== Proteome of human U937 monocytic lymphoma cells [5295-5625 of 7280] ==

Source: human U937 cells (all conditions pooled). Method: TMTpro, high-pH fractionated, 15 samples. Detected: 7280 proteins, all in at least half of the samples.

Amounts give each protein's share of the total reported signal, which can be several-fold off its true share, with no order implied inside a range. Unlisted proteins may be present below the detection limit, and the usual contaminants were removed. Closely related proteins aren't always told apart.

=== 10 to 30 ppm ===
symbol	accession	name
ABCB8	Q9NUT2	Mitochondrial potassium channel ATP-binding subunit
ABL2	P42684	Tyrosine-protein kinase ABL2
ACAD8	Q9UKU7	Isobutyryl-CoA dehydrogenase, mitochondrial
ACD	Q96AP0	Adrenocortical dysplasia protein homolog
ADAM15	Q13444	Disintegrin and metalloproteinase domain-containing protein 15
ADGRE2	Q9UHX3	Adhesion G protein-coupled receptor E2
ADISSP	Q9GZN8	Adipose-secreted signaling protein
AGL	P35573	Glycogen debranching enzyme
AGO1	Q9UL18	Protein argonaute-1
AGPAT2	O15120	1-acyl-sn-glycerol-3-phosphate acyltransferase beta
AHNAK2	Q8IVF2	Protein AHNAK2
AKAP11	Q9UKA4	A-kinase anchor protein 11
AKR1C2	P52895	Aldo-keto reductase family 1 member C2
ALAS1	P13196	5-aminolevulinate synthase, non-specific, mitochondrial
ALG2	Q9H553	Alpha-1,3/1,6-mannosyltransferase ALG2
AMDHD2	Q9Y303	N-acetylglucosamine-6-phosphate deacetylase
AMFR	Q9UKV5	E3 ubiquitin-protein ligase AMFR
AMMECR1	Q9Y4X0	Nuclear protein AMMECR1
APH1A	Q96BI3	Gamma-secretase subunit APH-1A
ARFRP1	Q13795	ADP-ribosylation factor-related protein 1
ARHGEF40	Q8TER5	Rho guanine nucleotide exchange factor 40
ARRDC1	Q8N5I2	Arrestin domain-containing protein 1
ARSB	P15848	Arylsulfatase B
ATAT1	Q5SQI0	Alpha-tubulin N-acetyltransferase 1
ATG4A	Q8WYN0	Cysteine protease ATG4A
ATP13A2	Q9NQ11	Polyamine-transporting ATPase 13A2
ATP13A3	Q9H7F0	Polyamine-transporting ATPase 13A3
ATXN7L3B	Q96GX2	Ataxin-7-like protein 3B
BAK1	Q16611	Bcl-2 homologous antagonist/killer
BDH2	Q9BUT1	Dehydrogenase/reductase SDR family member 6
BET1L	Q9NYM9	BET1-like protein
BICD2	Q8TD16	Protein bicaudal D homolog 2
BICRA	Q9NZM4	BRD4-interacting chromatin-remodeling complex-associated protein
BIN1	O00499	Myc box-dependent-interacting protein 1
BLOC1S1	P78537	Biogenesis of lysosome-related organelles complex 1 subunit 1
BPGM	P07738	Bisphosphoglycerate mutase
BRIP1	Q9BX63	Fanconi anemia group J protein
BTN2A1	Q7KYR7	Butyrophilin subfamily 2 member A1
C18orf21	Q32NC0	UPF0711 protein C18orf21
C1orf198	Q9H425	Uncharacterized protein C1orf198
C6orf120	Q7Z4R8	UPF0669 protein C6orf120
CASP9	P55211	Caspase-9
CBFA2T2	O43439	Protein CBFA2T2
CCDC14	Q49A88	Coiled-coil domain-containing protein 14
CCDC61	Q9Y6R9	Centrosomal protein CCDC61
CCL5	P13501	C-C motif chemokine 5
CDC42BPB	Q9Y5S2	Serine/threonine-protein kinase MRCK beta
CEBPB	P17676	CCAAT/enhancer-binding protein beta
CENPQ	Q7L2Z9	Centromere protein Q
CEPT1	Q9Y6K0	Choline/ethanolaminephosphotransferase 1
CERS6	Q6ZMG9	Ceramide synthase 6
CHAC2	Q8WUX2	Glutathione-specific gamma-glutamylcyclotransferase 2
CHPF2	Q9P2E5	Chondroitin sulfate glucuronyltransferase
CHST14	Q8NCH0	Carbohydrate sulfotransferase 14
CIR1	Q86X95	Corepressor interacting with RBPJ 1
CLCN3	P51790	H(+)/Cl(-) exchange transporter 3
CMTM3	Q96MX0	CKLF-like MARVEL transmembrane domain-containing protein 3
COA5	Q86WW8	Cytochrome c oxidase assembly factor 5
COMMD10	Q9Y6G5	COMM domain-containing protein 10
COX18	Q8N8Q8	Cytochrome c oxidase assembly protein COX18, mitochondrial
CPQ	Q9Y646	Carboxypeptidase Q
CRIPT	Q9P021	Cysteine-rich PDZ-binding protein
CROCC	Q5TZA2	Rootletin
CRTC1	Q6UUV9	CREB-regulated transcription coactivator 1
CTPS2	Q9NRF8	CTP synthase 2
CYB5A	P00167	Cytochrome b5
CYBC1	Q9BQA9	Cytochrome b-245 chaperone 1
DHX40	Q8IX18	Probable ATP-dependent RNA helicase DHX40
DNAAF2	Q9NVR5	Protein kintoun
DNAJC16	Q9Y2G8	DnaJ homolog subfamily C member 16
DPM3	Q9P2X0	Dolichol-phosphate mannosyltransferase subunit 3
DPP8	Q6V1X1	Dipeptidyl peptidase 8
DPY19L1	Q2PZI1	Protein C-mannosyl-transferase DPY19L1
EEF1AKMT2	Q5JPI9	EEF1A lysine methyltransferase 2
EIF1	P41567	Eukaryotic translation initiation factor 1
EIF4EBP2	Q13542	Eukaryotic translation initiation factor 4E-binding protein 2
ENGASE	Q8NFI3	Cytosolic endo-beta-N-acetylglucosaminidase
ERCC6	Q03468	DNA excision repair protein ERCC-6
EVI2B	P34910	Protein EVI2B
EXO1	Q9UQ84	Exonuclease 1
FAM204A	Q9H8W3	Protein FAM204A
FBRS	Q9HAH7	Probable fibrosin-1
FBXL12	Q9NXK8	F-box/LRR-repeat protein 12
FBXL6	Q8N531	F-box/LRR-repeat protein 6
FER	P16591	Tyrosine-protein kinase Fer
FGD3	Q5JSP0	FYVE, RhoGEF and PH domain-containing protein 3
FRMD8	Q9BZ67	FERM domain-containing protein 8
FTSJ1	Q9UET6	tRNA (cytidine(32)/guanosine(34)-2'-O)-methyltransferase
FUT4	P22083	Alpha-(1,3)-fucosyltransferase 4
GAB2	Q9UQC2	GRB2-associated-binding protein 2
GALNT6	Q8NCL4	Polypeptide N-acetylgalactosaminyltransferase 6
GATD1	Q8NB37	Glutamine amidotransferase-like class 1 domain-containing protein 1
GCA	P28676	Grancalcin
GCHFR	P30047	GTP cyclohydrolase 1 feedback regulatory protein
GEN1	Q17RS7	Flap endonuclease GEN homolog 1
GNA12	Q03113	Guanine nucleotide-binding protein subunit alpha-12
GOSR2	O14653	Golgi SNAP receptor complex member 2
GPC1	P35052	Glypican-1
GPN1	Q9HCN4	GPN-loop GTPase 1
GPR107	Q5VW38	Protein GPR107
GRPEL2	Q8TAA5	GrpE protein homolog 2, mitochondrial
GYPC	P04921	Glycophorin-C
HAAO	P46952	3-hydroxyanthranilate 3,4-dioxygenase
HABP4	Q5JVS0	Intracellular hyaluronan-binding protein 4
HACE1	Q8IYU2	E3 ubiquitin-protein ligase HACE1
HLA-G	P17693	HLA class I histocompatibility antigen, alpha chain G
HLA-H	P01893	Putative HLA class I histocompatibility antigen, alpha chain H
HOXA10	P31260	Homeobox protein Hox-A10
IFRD1	O00458	Interferon-related developmental regulator 1
IFRD2	Q12894	Interferon-related developmental regulator 2
IFT74	Q96LB3	Intraflagellar transport protein 74 homolog
IFT81	Q8WYA0	Intraflagellar transport protein 81 homolog
IGFBP2	P18065	Insulin-like growth factor-binding protein 2
ILRUN	Q9H6K1	Protein ILRUN
IMPACT	Q9P2X3	Protein IMPACT
ING3	Q9NXR8	Inhibitor of growth protein 3
INO80B	Q9C086	INO80 complex subunit B
INO80E	Q8NBZ0	INO80 complex subunit E
INPP1	P49441	Inositol polyphosphate 1-phosphatase
JUND	P17535	Transcription factor JunD
KBTBD2	Q8IY47	Kelch repeat and BTB domain-containing protein 2
KIAA1191	Q96A73	Putative monooxygenase p33MONOX
KLF16	Q9BXK1	Krueppel-like factor 16
KLHL7	Q8IXQ5	Kelch-like protein 7
KMT5C	Q86Y97	Histone-lysine N-methyltransferase KMT5C
KSR1	Q8IVT5	Kinase suppressor of Ras 1
LAMTOR1	Q6IAA8	Ragulator complex protein LAMTOR1
LETMD1	Q6P1Q0	LETM1 domain-containing protein 1
LGALS12	Q96DT0	Galectin-12
LGALS3BP	Q08380	Galectin-3-binding protein
LIG4	P49917	DNA ligase 4
LPCAT4	Q643R3	Lysophospholipid acyltransferase LPCAT4
LRRC41	Q15345	Leucine-rich repeat-containing protein 41
LRRC42	Q9Y546	Leucine-rich repeat-containing protein 42
MAP3K20	Q9NYL2	Mitogen-activated protein kinase kinase kinase 20
MAP4K2	Q12851	Mitogen-activated protein kinase kinase kinase kinase 2
MAPDA	Q6DHV7	N6-Methyl-AMP deaminase
MAPK3	P27361	Mitogen-activated protein kinase 3
MCEMP1	Q8IX19	Mast cell-expressed membrane protein 1
MCM10	Q7L590	Protein MCM10 homolog
MCUR1	Q96AQ8	Mitochondrial calcium uniporter regulator 1
MEA1	Q16626	Male-enhanced antigen 1
MED13	Q9UHV7	Mediator of RNA polymerase II transcription subunit 13
MED13L	Q71F56	Mediator of RNA polymerase II transcription subunit 13-like
MED25	Q71SY5	Mediator of RNA polymerase II transcription subunit 25
MED26	O95402	Mediator of RNA polymerase II transcription subunit 26
MEF2D	Q14814	Myocyte-specific enhancer factor 2D
METTL9	Q9H1A3	Protein-L-histidine N-pros-methyltransferase
MICALL1	Q8N3F8	MICAL-like protein 1
MID1IP1	Q9NPA3	Mid1-interacting protein 1
MIF4GD	A9UHW6	MIF4G domain-containing protein
MMGT1	Q8N4V1	ER membrane protein complex subunit 5
MOB2	Q70IA6	MOB kinase activator 2
MRFAP1	Q9Y605	MORF4 family-associated protein 1
MRGBP	Q9NV56	MRG/MORF4L-binding protein
MRPL23	Q16540	Large ribosomal subunit protein uL23m
MRPL32	Q9BYC8	Large ribosomal subunit protein bL32m
MRPL55	Q7Z7F7	Large ribosomal subunit protein mL55
MRPS17	Q9Y2R5	Small ribosomal subunit protein uS17m
MSL3	Q8N5Y2	MSL complex subunit 3
MT-ND2	P03891	NADH-ubiquinone oxidoreductase chain 2
MTMR2	Q13614	Phosphatidylinositol-3,5-bisphosphate 3-phosphatase MTMR2
MVB12A	Q96EY5	Multivesicular body subunit 12A
MZT1	Q08AG7	Mitotic-spindle organizing protein 1
MZT2B	Q6NZ67	Mitotic-spindle organizing protein 2B
NAA38	Q9BRA0	N-alpha-acetyltransferase 38, NatC auxiliary subunit
NAA40	Q86UY6	N-alpha-acetyltransferase 40
NCOA1	Q15788	Nuclear receptor coactivator 1
NEK3	P51956	Serine/threonine-protein kinase Nek3
NEK4	P51957	Serine/threonine-protein kinase Nek4
NET1	Q7Z628	Neuroepithelial cell-transforming gene 1 protein
NEU1	Q99519	Sialidase-1
NFATC2	Q13469	Nuclear factor of activated T-cells, cytoplasmic 2
NKAP	Q8N5F7	NF-kappa-B-activating protein
NME2P1	O60361	Putative nucleoside diphosphate kinase
NOMO1	Q15155	BOS complex subunit NOMO1
NOMO3	P69849	BOS complex subunit NOMO3
NSD1	Q96L73	Histone-lysine N-methyltransferase, H3 lysine-36 specific
NT5DC3	Q86UY8	5'-nucleotidase domain-containing protein 3
NUS1	Q96E22	Dehydrodolichyl diphosphate synthase complex subunit NUS1
OSBPL2	Q9H1P3	Oxysterol-binding protein-related protein 2
PANK2	Q9BZ23	Pantothenate kinase 2, mitochondrial
PARP12	Q9H0J9	Protein mono-ADP-ribosyltransferase PARP12
PCGF1	Q9BSM1	Polycomb group RING finger protein 1
PDCL	Q13371	Phosducin-like protein
PDE7A	Q13946	High affinity 3',5'-cyclic-AMP phosphodiesterase 7A
PEAK1	Q9H792	Inactive tyrosine-protein kinase PEAK1
PFKFB3	Q16875	6-phosphofructo-2-kinase/fructose-2,6-bisphosphatase 3
PHRF1	Q9P1Y6	PHD and RING finger domain-containing protein 1
PIGO	Q8TEQ8	GPI ethanolamine phosphate transferase 3, catalytic subunit
PIP5K1A	Q99755	Phosphatidylinositol 4-phosphate 5-kinase type-1 alpha
POMK	Q9H5K3	Protein O-mannose kinase
POP4	O95707	Ribonuclease P protein subunit p29
PPP2R3B	Q9Y5P8	Serine/threonine-protein phosphatase 2A regulatory subunit B'' subunit beta
PPP3CC	P48454	Serine/threonine-protein phosphatase 2B catalytic subunit gamma isoform
PRKAR1B	P31321	cAMP-dependent protein kinase type I-beta regulatory subunit
PRKX	P51817	cAMP-dependent protein kinase catalytic subunit PRKX
PROCR	Q9UNN8	Endothelial protein C receptor
PSMG3	Q9BT73	Proteasome assembly chaperone 3
PSMG4	Q5JS54	Proteasome assembly chaperone 4
PTCD2	Q8WV60	Pentatricopeptide repeat-containing protein 2, mitochondrial
PTP4A1	Q93096	Protein tyrosine phosphatase type IVA 1
PUS3	Q9BZE2	tRNA pseudouridine(38/39) synthase
PVR	P15151	Poliovirus receptor
PYURF	Q96I23	Protein preY, mitochondrial
R3HCC1L	Q7Z5L2	Coiled-coil domain-containing protein R3HCC1L
RAB11B	Q15907	Ras-related protein Rab-11B
RAB24	Q969Q5	Ras-related protein Rab-24
RAB3IL1	Q8TBN0	Guanine nucleotide exchange factor for Rab-3A
RABGAP1L	Q5R372	Rab GTPase-activating protein 1-like
RAD51C	O43502	DNA repair protein RAD51 homolog 3
RBAK	Q9NYW8	RB-associated KRAB zinc finger protein
RBCK1	Q9BYM8	RanBP-type and C3HC4-type zinc finger-containing protein 1
RBMXL1	Q96E39	RNA binding motif protein, X-linked-like-1
RDH10	Q8IZV5	Retinol dehydrogenase 10
RECK	O95980	Reversion-inducing cysteine-rich protein with Kazal motifs
RESF1	Q9HCM1	Retroelement silencing factor 1
REXO1	Q8N1G1	RNA exonuclease 1 homolog
RGL2	O15211	Ral guanine nucleotide dissociation stimulator-like 2
RGS14	O43566	Regulator of G-protein signaling 14
RGS19	P49795	Regulator of G-protein signaling 19
RIC8B	Q9NVN3	Chaperone Ric-8B
RNASEH1	O60930	Ribonuclease H1
RNF185	Q96GF1	E3 ubiquitin-protein ligase RNF185
RNF7	Q9UBF6	RING-box protein 2
RNPC3	Q96LT9	RNA-binding region-containing protein 3
RPP25	Q9BUL9	Ribonuclease P protein subunit p25
RPP25L	Q8N5L8	Ribonuclease P protein subunit p25-like protein
RPUSD4	Q96CM3	Pseudouridylate synthase RPUSD4, mitochondrial
RRM2B	Q7LG56	Ribonucleoside-diphosphate reductase subunit M2 B
RSAD1	Q9HA92	Radical S-adenosyl methionine domain-containing protein 1, mitochondrial
RTN2	O75298	Reticulon-2
RUNX2	Q13950	Runt-related transcription factor 2
S100PBP	Q96BU1	S100P-binding protein
SCAP	Q12770	Sterol regulatory element-binding protein cleavage-activating protein
SCD5	Q86SK9	Stearoyl-CoA desaturase 5
SCO2	O43819	Protein SCO2 homolog, mitochondrial
SECISBP2L	Q93073	Selenocysteine insertion sequence-binding protein 2-like
SERGEF	Q9UGK8	Secretion-regulating guanine nucleotide exchange factor
SETMAR	Q53H47	Histone-lysine N-methyltransferase SETMAR
SHARPIN	Q9H0F6	Sharpin
SIAE	Q9HAT2	Sialate O-acetylesterase
SIRT3	Q9NTG7	NAD-dependent protein deacetylase sirtuin-3, mitochondrial
SLC12A6	Q9UHW9	Solute carrier family 12 member 6
SLC26A2	P50443	Sulfate transporter
SLC35E1	Q96K37	Solute carrier family 35 member E1
SLC35F6	Q8N357	Solute carrier family 35 member F6
SLC38A9	Q8NBW4	Neutral amino acid transporter 9
SLC44A2	Q8IWA5	Choline transporter-like protein 2
SLC5A6	Q9Y289	Sodium-dependent multivitamin transporter
SNX10	Q9Y5X0	Sorting nexin-10
SNX30	Q5VWJ9	Sorting nexin-30
SNX8	Q9Y5X2	Sorting nexin-8
SPRYD4	Q8WW59	SPRY domain-containing protein 4
SRD5A3	Q9H8P0	Polyprenal reductase
SRF	P11831	Serum response factor
SSBP3	Q9BWW4	Single-stranded DNA-binding protein 3
SSH2	Q76I76	Protein phosphatase Slingshot homolog 2
STX3	Q13277	Syntaxin-3
STXBP4	Q6ZWJ1	Syntaxin-binding protein 4
SUCNR1	Q9BXA5	Succinate receptor 1
SUMO3	P55854	Small ubiquitin-related modifier 3
SUPT20H	Q8NEM7	Transcription factor SPT20 homolog
SYVN1	Q86TM6	E3 ubiquitin-protein ligase synoviolin
TAB2	Q9NYJ8	TGF-beta-activated kinase 1 and MAP3K7-binding protein 2
TAF5L	O75529	TAF5-like RNA polymerase II p300/CBP-associated factor-associated factor 65 kDa subunit 5L
TAMM41	Q96BW9	Phosphatidate cytidylyltransferase, mitochondrial
TBCK	Q8TEA7	TBC domain-containing protein kinase-like protein
TDRD3	Q9H7E2	Tudor domain-containing protein 3
TENT2	Q6PIY7	Poly(A) RNA polymerase GLD2
TERF1	P54274	Telomeric repeat-binding factor 1
TIMM10B	Q9Y5J6	Mitochondrial import inner membrane translocase subunit Tim10 B
TMED8	Q6PL24	Protein TMED8
TMEM104	Q8NE00	Transmembrane protein 104
TMEM120A	Q9BXJ8	Transmembrane protein 120A
TMEM131	Q92545	Transmembrane protein 131
TMEM14C	Q9P0S9	Transmembrane protein 14C
TMEM201	Q5SNT2	Transmembrane protein 201
TMEM263	Q8WUH6	Transmembrane protein 263
TMEM41A	Q96HV5	Transmembrane protein 41A
TMEM41B	Q5BJD5	Transmembrane protein 41B
TMUB2	Q71RG4	Transmembrane and ubiquitin-like domain-containing protein 2
TOPORS	Q9NS56	E3 ubiquitin-protein ligase Topors
TP53BP2	Q13625	Apoptosis-stimulating of p53 protein 2
TRAF6	Q9Y4K3	TNF receptor-associated factor 6
TRAPPC1	Q9Y5R8	Trafficking protein particle complex subunit 1
TRIM38	O00635	E3 ubiquitin-protein ligase TRIM38
TRIOBP	Q9H2D6	TRIO and F-actin-binding protein
TRMT10A	Q8TBZ6	tRNA methyltransferase 10 homolog A
TRMT61A	Q96FX7	tRNA (adenine(58)-N(1))-methyltransferase catalytic subunit TRMT61A
TRPM2	O94759	Transient receptor potential cation channel subfamily M member 2
TRPM7	Q96QT4	Transient receptor potential cation channel subfamily M member 7
TRPT1	Q86TN4	tRNA 2'-phosphotransferase 1
TTC14	Q96N46	Tetratricopeptide repeat protein 14
TTC7A	Q9ULT0	Tetratricopeptide repeat protein 7A
TUBE1	Q9UJT0	Tubulin epsilon chain
UBN1	Q9NPG3	Ubinuclein-1
ULBP2	Q9BZM5	UL16-binding protein 2
UNC119	Q13432	Protein unc-119 homolog A
UQCC1	Q9NVA1	Ubiquinol-cytochrome c reductase complex assembly factor 1
URGCP	Q8TCY9	Up-regulator of cell proliferation
VPS37A	Q8NEZ2	Vacuolar protein sorting-associated protein 37A
VPS72	Q15906	Vacuolar protein sorting-associated protein 72 homolog
WDR13	Q9H1Z4	WD repeat-containing protein 13
WDR19	Q8NEZ3	WD repeat-containing protein 19
WDR24	Q96S15	GATOR2 complex protein WDR24
WDR81	Q562E7	WD repeat-containing protein 81
WDSUB1	Q8N9V3	WD repeat, SAM and U-box domain-containing protein 1
WIPI1	Q5MNZ9	WD repeat domain phosphoinositide-interacting protein 1
WWC2	Q6AWC2	Protein WWC2
XPA	P23025	DNA repair protein complementing XP-A cells
YAF2	Q8IY57	YY1-associated factor 2
YDJC	A8MPS7	Carbohydrate deacetylase
YIPF5	Q969M3	Protein YIPF5
ZBTB1	Q9Y2K1	Zinc finger and BTB domain-containing protein 1
ZBTB40	Q9NUA8	Zinc finger and BTB domain-containing protein 40
ZDHHC6	Q9H6R6	Palmitoyltransferase ZDHHC6
ZFP62	Q8NB50	Zinc finger protein 62 homolog
ZFYVE26	Q68DK2	Zinc finger FYVE domain-containing protein 26
ZKSCAN4	Q969J2	Zinc finger protein with KRAB and SCAN domains 4
ZKSCAN8	Q15776	Zinc finger protein with KRAB and SCAN domains 8
ZMYM6	O95789	Zinc finger MYM-type protein 6
ZNF428	Q96B54	Zinc finger protein 428
ZNF516	Q92618	Zinc finger protein 516
ZNF654	Q8IZM8	Zinc finger protein 654
ZNF664	Q8N3J9	Zinc finger protein 664
ZNF740	Q8NDX6	Zinc finger protein 740
ZNF806	P0C7X5	Zinc finger protein 806
ZNF865	P0CJ78	Zinc finger protein 865
ZNHIT2	Q9UHR6	Zinc finger HIT domain-containing protein 2
ZNHIT3	Q15649	Zinc finger HIT domain-containing protein 3